Glycine max LOC100779390 (Dehydrin)

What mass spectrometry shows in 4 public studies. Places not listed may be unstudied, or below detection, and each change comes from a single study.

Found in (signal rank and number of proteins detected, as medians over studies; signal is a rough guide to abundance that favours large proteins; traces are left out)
  seed | rank 110 of 3500 (1 study)
  alternative protein food | rank 120 of 4300 (1 study)
  tempeh (microbial community with Glycine max) | rank 170 of 1100 (1 study)
  soy milk | rank 93 of 160 (1 study)